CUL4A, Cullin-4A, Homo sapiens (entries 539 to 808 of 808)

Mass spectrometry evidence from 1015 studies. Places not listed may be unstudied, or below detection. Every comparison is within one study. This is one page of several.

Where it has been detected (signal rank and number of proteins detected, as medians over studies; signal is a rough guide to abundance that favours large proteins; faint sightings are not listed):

* peripheral blood leukocytes: rank 2500 of 4100 (1 study)
* limbal epithelial stem cells: rank 2500 of 4100 (1 study)
* kidney endothelial cells: rank 3600 of 8500 (1 study)
* breast: rank 3000 of 5900 (1 study)
* AC16 cells: rank 3100 of 6500 (2 studies, 3000 to 3300)
* BT40 cells: rank 2700 of 4600 (1 study)
* glioma stem cells: rank 3300 of 7000 (3 studies, 2400 to 3300)
* nasal mucosa: rank 2500 of 4000 (1 study)
* liver endothelial cells: rank 3600 of 8400 (1 study)
* colon goblet cells: rank 3300 of 6800 (1 study)
* cerebral organoids: rank 3100 of 6100 (7 studies, 2000 to 4200)
* pericytes: rank 3200 of 6500 (1 study)
* pheochromocytoma cells: rank 2400 of 3600 (1 study)
* mature monocyte-derived dendritic cells (Homo sapiens with human herpesvirus 1): rank 2400 of 3800 (1 study)
* patient-derived glioblastoma cells: rank 2500 of 4100 (1 study)
* prostate cancer organoids: rank 3400 of 7100 (1 study)
* SCC61 cells: rank 2300 of 3300 (1 study)
* myotubes: rank 2800 of 4800 (1 study)
* blood outgrowth endothelial cells: rank 3600 of 8300 (1 study)
* HLE-B3 cells: rank 2700 of 4600 (1 study)
* lung endothelial cells: rank 3700 of 8500 (1 study)
* brain endothelial cells: rank 3700 of 8500 (1 study)
* skin tumor: rank 3200 of 6500 (1 study)
* adrenal gland: rank 3400 of 6900 (2 studies, 2300 to 4400)
* brainstem: rank 2600 of 4000 (1 study)
* endothelial colony forming cells: rank 3700 of 8300 (1 study)
* EA.hy926 cells: rank 3600 of 7900 (2 studies, 3300 to 3900)
* SK-N-BE(2) cells: rank 3300 of 6600 (2 studies, 2800 to 3700)
* MDA-MB-415 cells: rank 2600 of 4000 (1 study)
* high-grade glioma: rank 2700 of 4600 (1 study)
* C-28/I2 cells: rank 2500 of 3800 (1 study)
* astrocytes (Homo sapiens with Human immunodeficiency virus 1 with Severe acute respiratory syndrome coronavirus 2): rank 3100 of 5600 (1 study)
* bone marrow stromal stem cells: rank 2500 of 3700 (1 study)
* cardiac organoids: rank 3000 of 5200 (2 studies, 2500 to 3500)
* neutrophils: rank 2600 of 4000 (2 studies, 2100 to 3200)
* tonsil: rank 3000 of 5000 (1 study)
* iPSC-derived astrocytes: rank 3400 of 6800 (2 studies, 2900 to 4000)
* cerebellum: rank 2600 of 3800 (2 studies, 2500 to 2700)
* iPSC-derived neurons: rank 3500 of 6900 (5 studies, 1700 to 3700)
* astrocytes (Homo sapiens with Severe acute respiratory syndrome coronavirus 2): rank 3100 of 5600 (1 study)
* DAOY cells: rank 3200 of 5900 (2 studies, 2800 to 3700)
* kidney organoids: rank 2800 of 4200 (1 study)
* cardiac fibroblasts: rank 2700 of 3900 (1 study)
* NCI-H1975 cells: rank 3800 of 7900 (1 study)
* HCCLM3 cells: rank 3300 of 5800 (1 study)
* Calu-3 cells: rank 3700 of 7400 (2 studies, 2900 to 4500)
* lung adenocarcinoma cells: rank 3600 of 7100 (2 studies, 3000 to 4300)
* iPSC-derived cortical neurons: rank 3200 of 5500 (2 studies, 2400 to 3900)
* pericytes (Homo sapiens with Human immunodeficiency virus 1 with Severe acute respiratory syndrome coronavirus 2): rank 3500 of 6500 (1 study)
* A549-ACE2 cells (Homo sapiens with Severe acute respiratory syndrome-related coronavirus): rank 3300 of 5700 (1 study)
* IGROV1 cells: rank 3100 of 5200 (1 study)
* PEO1 cells: rank 3500 of 6300 (1 study)
* KURAMOCHI cells: rank 3100 of 5100 (1 study)
* transplanted colon organoids: rank 3000 of 4700 (1 study)
* entorhinal cortex: rank 3000 of 4800 (1 study)
* perirhinal cortex: rank 3100 of 4900 (1 study)
* microglia: rank 3700 of 7200 (1 study)
* double-positive cells: rank 3400 of 5800 (1 study)
* A549-ACE2 cells: rank 3300 of 5700 (3 studies, 2300 to 3500)
* HEK293A cells: rank 2900 of 4400 (1 study)
* exocrine pancreas parenchyma: rank 3400 of 5900 (1 study)
* pericytes (Homo sapiens with Severe acute respiratory syndrome coronavirus 2): rank 3600 of 6500 (1 study)
* cerebral cortex: rank 3500 of 6200 (2 studies)
* RH36 cells: rank 2900 of 4300 (1 study)
* choroid plexus organoids: rank 3500 of 6300 (1 study)
* CA1 region of hippocampus: rank 3300 of 5300 (1 study)
* exocrine pancreas: rank 3400 of 5800 (2 studies, 2900 to 3900)
* NCI-H292 cells: rank 3500 of 6000 (1 study)
* hippocampus: rank 3300 of 5300 (1 study)
* pancreatic neuroendocrine neoplasm: rank 3800 of 7000 (1 study)
* QBI-293 cells: rank 3800 of 7000 (1 study)
* iPSC-derived dopaminergic neurons: rank 4300 of 8800 (1 study)
* DKFZ-BT40 cells: rank 3500 of 5600 (1 study)
* jejunal mucosa: rank 3700 of 6400 (1 study)
* Burkitt lymphoma tumor: rank 3200 of 4900 (1 study)
* urinary bladder: rank 3200 of 4600 (1 study)
* EBC-1 cells: rank 4000 of 7100 (1 study)
* Hs 578T cells: rank 3600 of 5600 (2 studies)
* neurons: rank 3700 of 5800 (1 study)
* temporal cortex: rank 3600 of 5300 (1 study)
* SK-MEL-2 cells: rank 3900 of 6600 (1 study)
* anterior lens capsule: rank 3600 of 5500 (1 study)
* jejunal enterocytes: rank 3800 of 6200 (1 study)
* brain: rank 3500 of 5100 (3 studies, 2600 to 3500)
* prefrontal cortex: rank 4600 of 8500 (1 study)
* DKFZ-BT66 cells: rank 3800 of 5700 (1 study)
* iPSC-derived macrophages: rank 4900 of 9100 (1 study)
* VL-17A cells: rank 4100 of 6100 (1 study)
* mammary xenograft tumor (Homo sapiens with Mus musculus): rank 4700 of 8100 (1 study)
* intestinal organoid monolayers (Homo sapiens with microbial community): rank 4300 of 6300 (1 study)
* thoracic aorta: rank 4500 of 6800 (1 study)

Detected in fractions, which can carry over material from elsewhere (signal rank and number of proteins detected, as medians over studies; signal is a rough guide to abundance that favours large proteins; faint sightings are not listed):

* RPE1 cells, chromatin: rank 550 of 4600 (1 study)
* HT-1197 cells, amyloid fraction: rank 340 of 1500 (1 study)
* fibroblasts, nucleus: rank 880 of 6600 (1 study)
* AMO-1 cells, cell surface: rank 630 of 3000 (2 studies, 510 to 750)
* fibroblasts, nucleus (Homo sapiens with Murine respirovirus): rank 960 of 6600 (1 study)
* fibroblasts, cytosol: rank 980 of 6100 (1 study)
* fibroblasts, cytosol (Homo sapiens with Murine respirovirus): rank 1000 of 5900 (1 study)
* Jurkat cells, extracellular vesicles: rank 740 of 3100 (2 studies, 420 to 1100)
* MM.1S cells, cell surface: rank 800 of 2900 (1 study)
* HEK293T cells, microsomes: rank 1300 of 6400 (1 study)
* HEK293 cells, cytosol: rank 990 of 3500 (1 study)
* Huh7 cells, nucleus: rank 1100 of 4200 (1 study)
* iPSC-derived cardiac fibroblast matrix, decellularized extracellular matrix: rank 1300 of 5700 (1 study)
* IMR-90 cells, insoluble fraction: rank 1600 of 7300 (1 study)
* naive pluripotent stem cells, chromatin: rank 1400 of 5600 (1 study)
* HEK293 cells, chromatin: rank 1300 of 4500 (1 study)
* HBEC34-KT cells, culture medium: rank 1400 of 5000 (1 study)
* foreskin fibroblasts, nucleus: rank 1300 of 4500 (1 study)
* foreskin fibroblasts, cytoplasm: rank 1600 of 5900 (1 study)
* Huh7 cells, cytoplasm: rank 1600 of 5700 (1 study)

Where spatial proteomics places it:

* nucleus: U2OS cells
* proteasome: U2OS cells
* cytosol: NCI-H2009 cells
* endoplasmic reticulum: iNeurons

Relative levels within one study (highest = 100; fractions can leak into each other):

* SK-BR-3 cells 100, HCC1187 cells 88, HCC1937 cells 73, BT-549 cells 69, down to MCF7 cells 54
* RKO cells 100, HT-29 cells 57, induced pluripotent stem cells 43
* BEL-1 cells cell surface 100, KOPN-8 cells cell surface 89, BV-173 cells cell surface 65, TOM-1 cells cell surface 39, down to SEM cells cell surface 16
* PL-21 cells 100, Mono-Mac-6 cells 96, U-937 cells 91, SIG-M5 cells 83, down to HL-60 cells 26
* KYSE-270 cells 100, SU.86.86 cells 74, TT cells 65, COR-L24 cells 47
* foreskin fibroblasts 100, embryonic stem cells 65, 2102Ep cells 39
* induced pluripotent stem cells 100, iPSC-derived endothelial cells 56, HUVEC 36
* Jurkat cells 100, CAL-33 cells 78, SK-N-AS cells 62, HEK293T cells 33
* U2OS cells 100, RPE1 cells 70, HCT116 cells 60, HEK293T cells 41
* Hep3B cells 100, HuH-6 cells 98, PLC/PRF/5 cells 93, SNU-387 cells 89, down to HLE cells 39
* Jurkat cells 100, LPS141 cells 99, A431 cells 90, BLM cells 78, down to NCI-H1975 cells 35
* SW1990 cells 100, HPAC cells 95, AsPC-1 cells 90, MIA PaCa-2 cells 38, down to PANC-1 cells 31
* Hep3B cells 100, Huh-6 cells 98, PLC/PRF/5 cells 93, SNU-387 cells 90, down to HLE cells 39
* NCI-H23 cells culture medium 100, NCI-H1437 cells culture medium 77, NCI-H1975 cells culture medium 33
* A2780 cells 100, OVSAHO cells 77, SK-OV-3 cells 64, KURAMOCHI cells 61, down to ES-2 cells 36
* reticulocytes 100, bone marrow reticulocytes 45, red blood cells 38
* NOMO-1 cells 100, MOLM-16 cells 77, K562 cells 46

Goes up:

* gefitinib (48 h) vs untreated, both with control siRNA [human A431 epidermoid carcinoma cells]: 1.4× (n=3)
* 7 days storage vs immediate processing, citrate tube [large extracellular vesicles isolated from blood plasma of healthy adults]: quantified only in Citrate 7 d (n=3)
* primary colorectal cancer tumour vs normal colon tissue [formalin-fixed paraffin-embedded tissue from colorectal cancer patients]: 1.8× (n=16)
* colorectal adenocarcinoma vs matched benign colonic mucosa [colorectal adenocarcinoma tissue of colorectal cancer patients vs colonic mucosa of colorectal cancer patients]: 2.5× (n=15)
* Q-VD-OPh vs DMSO vehicle [normal human epidermal keratinocytes cultured from neonatal foreskin]: quantified only in Q-VD-OPh (n=3)
* neoplastic parenchyma vs histologically healthy acinar parenchyma [microdissected parenchymal regions of pancreas from pancreatic ductal adenocarcinoma patients]: 2.1× (n=9)
* LNCaP prostate cancer cells vs benign RWPE-1 cells, both in MEM [human LNCaP prostate cancer cells vs human RWPE-1 benign prostate epithelial cells]: 2× (n=3)
* 48 h after enzymatic dissociation vs undissociated monolayer [human induced pluripotent stem cell-derived retinal pigment epithelium monolayers]: 1.3× (n=3)
* 2 days after wounding vs 1 day after wounding [full-thickness skin biopsies from leg wounds of healthy older adults]: 1.5× (n=14)
* SW620 vs SW480 cells [human SW620 colorectal adenocarcinoma cells vs human SW480 colorectal adenocarcinoma cells]: 1.5× (n=3)
* TNF plus Smac mimetic plus IDN-6556 (7 h) vs untreated [culture supernatant of human U937 cells]: 1.9× (n=4)

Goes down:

* bone marrow (immature) reticulocytes vs circulating reticulocytes [human bone marrow reticulocytes vs human circulating reticulocytes isolated from peripheral blood]: 2.3× (n=4)
* interferon gamma (600 ng/ml, 48 h) vs DMSO vehicle control [colorectal cancer patient-derived organoid cells expanded in culture]: 1.5× (n=3)
* doxycycline-induced anti-PRSS35 shRNA vs anti-PRSS35 shRNA without doxycycline (DMSO) [extracellular matrix purified from cultured human dermal fibroblasts with inducible shRNA, treated with sorbitol]: 1.7× (n=3)
* 60 days of differentiation vs undifferentiated stem cells [human neocortex-derived neuroepithelial stem cell cultures]: 1.6× (n=3)
* 3D bioreactor vs 2D plate culture, supermeres [conditioned medium of human DiFi colorectal cancer cells]: quantified only in Supermere 2D (n=3)
* 5 µM FRB44 vs untreated [patient-derived GNS166 glioma stem cells cultured as adherent neural stem cell cultures]: 1.9× (n=4)
* 5 µM FRB56 vs untreated [patient-derived GNS166 glioma stem cells cultured as adherent neural stem cell cultures]: 2× (n=4)
* YRDC knockdown vs control knockdown, both in high threonine medium [human GSC456 glioblastoma stem cells]: 1.3× (n=4)
* E326K GCase overexpression vs empty vector [human Flp-In T-REx HEK293 cells inducibly expressing V5-FLAG-tagged GCase or empty vector]: 1.4× (n=2)
* L444P GCase overexpression vs empty vector [human Flp-In T-REx HEK293 cells inducibly expressing V5-FLAG-tagged GCase or empty vector]: 1.3× (n=2)
* hypoxia (1% O2, 1 week) vs normoxia (21% O2) [human HEK293 wild-type cells]: 1.5× (n=3)
* day 12 of hepatogenic differentiation vs day 0 undifferentiated [human induced pluripotent stem cells undergoing hepatogenic differentiation]: 1.8× (n=4)
* day 12 of HC3X differentiation vs day 0 undifferentiated [human induced pluripotent stem cells undergoing hepatogenic differentiation]: 2.7× (n=4)
* day 20 of HC3X differentiation vs day 0 undifferentiated [human induced pluripotent stem cells undergoing hepatogenic differentiation]: 3.2× (n=4)
* day 7 vs day 0 of differentiation [human imBMEP-A immortalized bone marrow erythroid progenitor cells]: 4.4× (n=8)
* DMAG-17 (3 days) vs untreated [proliferative early-passage human IMR90 lung fibroblasts]: 1.8× (n=3)
* induced hepatocytes vs iPSCs, both control [induced hepatocytes differentiated from human iPSCs in culture vs human induced pluripotent stem cells]: 1.6× (n=5)
* Ngn2-induced neurons (18 days) vs hiPSCs [human hiPSC-derived Ngn2-induced neurons vs human hiPSCs]: 3× (n=2)
* day 1 vs day 0 of neuronal differentiation [H9 human embryonic stem cells differentiating into induced neurons by NGN2 induction]: 1.4× (n=2)
* day 2 vs day 0 of neuronal differentiation [H9 human embryonic stem cells differentiating into induced neurons by NGN2 induction]: 1.7× (n=2)
* day 4 vs day 0 of neuronal differentiation [H9 human embryonic stem cells differentiating into induced neurons by NGN2 induction]: 1.9× (n=2)
* day 6 vs day 0 of neuronal differentiation [H9 human embryonic stem cells differentiating into induced neurons by NGN2 induction]: 2.3× (n=2); this study has 3 more such comparisons
* 9 days of differentiation vs undifferentiated iPSCs [human iPSC-derived NGN2-induced glial-free excitatory neurons (igNeurons) differentiated from iPSCs]: 2.5× (n=3)
* day 40 neurons vs undifferentiated iPSCs [human iPSC-derived NGN2-induced glial-free excitatory neurons (igNeurons) differentiated from iPSCs]: 3.9× (n=3)
* day 7 of neuronal induction vs undifferentiated iPSCs [human iPSC-derived cells carrying doxycycline-inducible NGN2, cultured feeder-free]: 2.7× (n=3)
* day 14 of neuronal induction vs undifferentiated iPSCs [human iPSC-derived cells carrying doxycycline-inducible NGN2, cultured feeder-free]: 2.6× (n=3)
* day 60 vs day 5 of maturation, wild type [human iPSC-derived cardiomyocytes]: 2.1× (n=3)
* iPSC-derived endothelial cells (day 21) vs undifferentiated iPSCs [human iPSC-derived endothelial cells vs human induced pluripotent stem cells]: 1.7× (n=3)
* day 17 of differentiation vs day 0 [human induced pluripotent stem cells differentiated into keratinocytes in culture]: 1.7× (n=5)
* day 7 of neuronal differentiation vs undifferentiated iPSCs [human KOLF2.1J iPSCs differentiated into neurons in culture]: 2.7× (n=5)
* day 10 of neuronal differentiation vs undifferentiated iPSCs [human KOLF2.1J iPSCs differentiated into neurons in culture]: 2.3× (n=5)
* day 14 of neuronal differentiation vs undifferentiated iPSCs [human KOLF2.1J iPSCs differentiated into neurons in culture]: 3× (n=5)
* day 21 of neuronal differentiation vs undifferentiated iPSCs [human KOLF2.1J iPSCs differentiated into neurons in culture]: 3.3× (n=5)
* day 28 of neuronal differentiation vs undifferentiated iPSCs [human KOLF2.1J iPSCs differentiated into neurons in culture]: 4× (n=5)
* day 3 vs day 0 of doxycycline-induced NGN3 differentiation [human NGN3-inducible iPSC-derived neurons (NGN3m line) differentiated in culture]: 1.7× (n=3)
* day 5 vs day 0 of doxycycline-induced NGN3 differentiation [human NGN3-inducible iPSC-derived neurons (NGN3m line) differentiated in culture]: 2.3× (n=3)
* day 4 of differentiation vs day 0 iPSCs [human Ff-I01 iPSCs differentiated into hepatocyte-like cells in 2D culture]: 1.6× (n=2)
* day 7 of differentiation vs day 0 iPSCs [human Ff-I01 iPSCs differentiated into hepatocyte-like cells in 2D culture]: 1.8× (n=3)
* day 9 of differentiation vs day 0 iPSCs [human Ff-I01 iPSCs differentiated into hepatocyte-like cells in 2D culture]: 1.8× (n=3)
* day 11 of differentiation vs day 0 iPSCs [human Ff-I01 iPSCs differentiated into hepatocyte-like cells in 2D culture]: 1.8× (n=3); this study has 3 more such comparisons
* PMA vs untreated, in SNORD91A-inactivated cells [human K562 cells with SNORD91A gene inactivated]: 1.6× (n=4)
* apalutamide-resistant vs parental [human LNCaP prostate cancer cells grown as 3D organoids in matrix]: 1.6× (n=4)
* day 15 of differentiation vs day 0, wild type [human LUHMES cells differentiated towards neurons in culture]: 4.3× (n=3)
* co-culture with neural progenitor cells vs spheroids alone [human MCF-7 breast cancer cells FACS-sorted from 3D spheroids]: 1.4× (n=4)
* palbociclib (7 days) vs DMSO [serum-free culture medium of human MDA-MB-231 breast cancer cells]: 1.3× (n=3)
* radioresistant vs parental (radiosensitive) [human MDA-MB-231 triple-negative breast cancer cells]: 2.1× (n=3)
* PC3 prostate cancer cells vs benign RWPE-1 cells, both in MEM [human PC3 prostate cancer cells vs human RWPE-1 benign prostate epithelial cells]: 1.6× (n=3)
* erythrocytes vs circulating reticulocytes [human erythrocytes isolated from peripheral blood vs human circulating reticulocytes isolated from peripheral blood]: 2.5× (n=4)
* day 3 vs day 0 of neuronal induction, 2D culture [human ReNcell neural stem cells differentiated into neurons]: 1.4× (n=2)
* day 8 vs day 0 of neuronal induction, 2D culture [human ReNcell neural stem cells differentiated into neurons]: 1.5× (n=2)
* day 3 vs day 0 of neuronal induction, 3D culture [human ReNcell neural stem cells differentiated into neurons]: 1.3× (n=2)
* differentiated vs undifferentiated, wild type [human SH-SY5Y neuroblastoma cells]: 2× (n=3)
* MZ1-resistant vs parental [human SUM159 breast cancer cells]: 3.1× (n=4)
* oxaliplatin vs untreated, both with OGT knockdown [human SW620 colorectal cancer cells]: 2.5× (n=3)
* 32 °C vs 37 °C in non-silencing control cells [human U-2 OS osteosarcoma cells]: 1.6× (n=4)
* 32 °C vs 37 °C in CPSF6 knockdown cells [human U-2 OS osteosarcoma cells]: 1.7× (n=4)
* 1 mM glyoxal (48 h) vs untreated [primary human umbilical vein endothelial cells (HUVEC)]: 1.5× (n=4)
* aging vs control [human WI-38 fibroblast cells]: 1.8×

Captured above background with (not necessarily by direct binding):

* 3xFLAG-AMBRA1 pull-down vs 3xFLAG alone [anti-FLAG pull-downs from human BT-12 atypical teratoid rhabdoid tumor cells]: 35× (n=5)
* 3xFLAG-AMBRA1 pull-down vs 3xFLAG alone, both with pevonedistat [anti-FLAG pull-downs from human BT-12 atypical teratoid rhabdoid tumor cells]: 11× (n=5)
* 3xFLAG-AMBRA1 pull-down vs 3xFLAG alone [anti-FLAG pull-downs from human BT-16 atypical teratoid rhabdoid tumor cells]: 25× (n=5)
* 3xFLAG-AMBRA1 pull-down vs 3xFLAG alone, both with pevonedistat [anti-FLAG pull-downs from human BT-16 atypical teratoid rhabdoid tumor cells]: 15× (n=5)
* 3xFLAG-AMBRA1 pull-down vs 3xFLAG alone, both with pevonedistat [anti-FLAG pull-downs from human CHLA-06 atypical teratoid rhabdoid tumor cells]: 16× (n=5)
* 3xFLAG-AMBRA1 pull-down vs 3xFLAG alone [anti-FLAG pull-downs from human CHLA-266 atypical teratoid rhabdoid tumor cells]: 27× (n=5)
* 3xFLAG-AMBRA1 pull-down vs 3xFLAG alone, both with pevonedistat [anti-FLAG pull-downs from human CHLA-266 atypical teratoid rhabdoid tumor cells]: 32× (n=5)
* mutant GFP-ELOF1 pull-down vs GFP alone, after UV [GFP pull-downs from chromatin-enriched fractions of human cells]: quantified only in ELOF1 mutant UV (n=4)
* BioID2-CRBN pull-down vs control [streptavidin pull-downs of biotinylated proteins from cultured human epithelial cells expressing BioID2 constructs]: quantified only in BioID2-CRBN (n=5)
* 45S rRNA FISH+ labeling vs control [streptavidin pull-downs of biotinylated proteins from fixed human cultured cells]: 2.3× (n=3)
* IQGAP3 promoter region 1 DNA pull-down vs control pull-down [biotinylated DNA pull-downs from nuclear extracts of human glioblastoma stem cells]: 16× (n=2)
* IQGAP3 promoter region 2 DNA pull-down vs control pull-down [biotinylated DNA pull-downs from nuclear extracts of human glioblastoma stem cells]: 19× (n=2)
* CSA-mClover pull-down vs untagged parental cell pull-down [GFP-Trap pull-downs from chromatin-enriched extracts of human HCT116 cells]: 120× (n=6)
* CSA-mClover pull-down vs untagged parental cell pull-down, untreated cells [GFP-Trap pull-downs from chromatin-enriched extracts of human HCT116 cells]: 42× (n=2)
* CSA-mClover pull-down vs untagged parental cell pull-down, UV-irradiated cells [GFP-Trap pull-downs from chromatin-enriched extracts of human HCT116 cells]: 27× (n=2)
* SH-SZT2 pull-down (starved) vs SH-GFP pull-down [anti-Strep pull-downs from human HEK293 Flp-In T-REx cells inducibly expressing SH-tagged bait]: quantified only in SZT2 starved (n=6)
* H1.2 pull-down vs empty beads [Strep-Tactin pull-downs from human HEK293T cell lysate]: quantified only in H1.2 (n=3)
* ubiquitin pull-down vs empty beads [Strep-Tactin pull-downs from human HEK293T cell lysate]: quantified only in ubiquitin (n=3)
* SFB-FAM134B pull-down vs SFB-empty pull-down, both with non-targeting siRNA [pull-downs of SFB-tagged proteins from human HEK293T cells]: 2.2× (n=3)
* EPHA2-BirA*-FLAG BioID vs YFP-BirA*-FLAG control [streptavidin pull-downs from human HEK293 T-REx cells expressing BirA*-FLAG fusions, induced with tetracycline and treated with biotin]: 5.9× (n=3)
* Flag-UBL3 pull-down vs Flag-UBL3 C113/114A mutant pull-down [anti-FLAG pull-downs from human MDA-MB-231 cells]: quantified only in Flag-UBL3 (n=3)
* V5-CT45 pull-down vs V5 alone [anti-V5 pull-downs from human OVCAR5 ovarian cancer cells]: quantified only in OVCAR5 V5-CT45 (n=3)
* UVC-irradiated EdU-labelled vs UVC-irradiated unlabelled [anti-EdU/streptavidin pull-downs of repaired chromatin from hTert-immortalised human skin fibroblasts]: 2.6× (n=3)
* GFP-CSB pull-down vs GFP-NLS alone [anti-GFP pull-downs from the chromatin-enriched fraction of human U2OS cells expressing GFP-tagged proteins]: 3.4× (n=3)
* XPC-GFP pull-down vs GFP-NLS pull-down, both UV-C irradiated [anti-GFP pull-downs from human U2OS (FRT) XPC-knockout cells expressing GFP-tagged proteins]: 11× (n=4)

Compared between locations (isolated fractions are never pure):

* embryonal carcinoma cells vs foreskin fibroblasts [Homo sapiens]: 2.4× lower (n=3)
* membrane/organelle fraction vs cytosol, resting cells [Homo sapiens CD4+ T cells]: 2.3× lower (n=3)
* nucleus vs cytoplasm in mock-infected cells [Homo sapiens cultured cells]: 3.5× higher (n=4)
* supermeres vs extracellular vesicle pellet, 2D culture [conditioned medium of human DiFi colorectal cancer cells]: 2.3× lower (n=3)
* supermeres vs extracellular vesicle pellet, 3D culture [conditioned medium of human DiFi colorectal cancer cells]: quantified only in EV pellet 3D (n=3)
* epithelium overlying fibroblastic foci vs IPF alveoli [laser-capture microdissected formalin-fixed lung tissue from humans]: 4.7× lower (n=11)
* fibroblastic foci vs IPF alveoli [laser-capture microdissected formalin-fixed lung tissue from humans]: 5.1× lower (n=12)
* fibroblasts vs iPSCs [Homo sapiens]: 1.5× higher (n=3)
* foreskin fibroblasts vs HS980 embryonic stem cells [Homo sapiens]: 1.4× higher (n=3)
* nuclear vs cytoplasmic fraction, mock-infected [Homo sapiens foreskin fibroblasts]: 1.5× higher (n=3)
* nuclear fraction vs cytoplasmic fraction [Homo sapiens HEK293F cells]: 1.5× higher (n=4)
* microsomes vs cell lysate [human HEK293T cells expressing cleavable epitope-tagged SEC61b]: 1.7× lower (n=3)
* HT-29 cells vs iPSCs [Homo sapiens]: 1.3× higher (n=3)
* HUVECs vs iPSCs [Homo sapiens]: 2.8× lower (n=3)
* MoVes vs small EVs [extracellular vesicles from human MDA-MB-231 breast cancer cells]: 1.9× lower (n=3)
* hSYN1::dTomato+ neurons vs SOX2::EGFP+ progenitors at day 40 [Homo sapiens]: 1.9× lower (n=3)
* hSYN1::dTomato+ neurons vs SOX2::EGFP+ progenitors at day 60 [Homo sapiens]: 1.8× lower (n=3)
* hSYN1::dTomato+ neurons vs SOX2::EGFP+ progenitors at day 90 [Homo sapiens]: 1.5× lower (n=3)
* RKO cells vs iPSCs [Homo sapiens]: 2.3× higher (n=3)
* fast-twitch vs slow-twitch fibers, before training [Homo sapiens skeletal muscle fibers]: 1.7× lower (n=5)
* small extracellular vesicles vs cell lysate [human SW480 colorectal cancer cells]: quantified only in SW480 lysate (n=3)
* large extracellular vesicles vs cell lysate [human SW480 colorectal cancer cells]: 2.7× lower (n=3)
* small membrane-bound remnants vs cell lysate [human SW480 colorectal cancer cells]: 1.8× lower (n=3)
* large extracellular vesicles vs cell lysate [human SW620 colorectal cancer cells]: 1.9× lower (n=3)

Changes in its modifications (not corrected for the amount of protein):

* S10 phosphorylation (Q13619): 30 min anti-IgM stimulation vs unstimulated, both with DMSO solvent [human BL-2 Burkitt lymphoma cells]: 1.4× higher (n=2)
* S10 phosphorylation (Q13619): 10% serum (10 min) vs untreated [human HaCaT cells]: 2.6× higher (n=4)
* S10 phosphorylation (Q13619): Salmonella infection (30 min) vs uninfected [human HCT116 cells]: 1.6× higher (n=3)
* S10 phosphorylation (Q13619): advanced heart failure vs non-failing control [left ventricle myocardium of adult humans]: 3.1× lower (n=8)
* S10 phosphorylation (Q13619): glucagon vs vehicle [human hepatocellular carcinoma cells, phosphopeptide-enriched]: 35× higher (n=4)
* S10 phosphorylation (Q13619): activation for 6 h vs unstimulated [human Jurkat T cells]: 1.6× lower (n=3)
* S10 phosphorylation (Q13619): 10% serum (10 min) vs untreated [human MIA PaCa-2 cells]: 1.8× higher (n=4)
* S10 phosphorylation (Q13619): z-VAD-FMK added to carfilzomib vs carfilzomib alone [human MM.1S multiple myeloma cells]: 2.1× higher (n=3)
* S10 phosphorylation (Q13619): cisplatin for 24 h vs untreated, V5-CT45 cells [human OVCAR5 ovarian cancer cells]: 3× lower (n=4)
* S10 phosphorylation (Q13619): vvDD-IL2 vaccinia virus infection vs mock [human PANC-1 pancreatic carcinoma cells]: 1.7× lower (n=4)
* S10 phosphorylation (Q13619): USP7 inhibitor (2 h) vs untreated [human retinal pigment epithelial cells]: 1.6× higher (n=3)
* S10 phosphorylation (Q13619): USP7 inhibitor (4 h) vs untreated [human retinal pigment epithelial cells]: 1.5× higher (n=2)
* S10 phosphorylation (Q13619): okadaic acid vs untreated [human retinal pigment epithelial cells]: 1.8× higher (n=3)
* S10 phosphorylation (Q13619): 2 µM rosiglitazone vs solvent control [differentiated human SGBS adipocytes at day 12]: 15× higher (n=4)
* S10 phosphorylation (Q13619): differentiated adipocytes (solvent) vs preadipocytes [differentiated human SGBS adipocytes at day 12 vs human SGBS preadipocytes]: 8.9× lower (n=4)
* S10 phosphorylation (Q13619): SCF (8 min) vs untreated [human skin-derived mast cells cultured from skin]: 3× higher (n=3)
* S10 phosphorylation (Q13619): 4 days vs 0 min of differentiation [human pluripotent stem cells differentiating into cerebral organoids]: 1.9× higher (n=4)
* S10 phosphorylation (Q13619): 8 days vs 0 min of differentiation [human pluripotent stem cells differentiating into cerebral organoids]: 2.6× higher (n=4)
* S10 phosphorylation (Q13619): additional 10% serum (10 min) vs untreated [human SU-DHL-4 cells]: 1.5× higher (n=4)
* S10 phosphorylation (Q13619): LB-100 (4 µM, 12 h) vs untreated [human SW-480 colorectal adenocarcinoma cells]: 2.2× higher (n=4)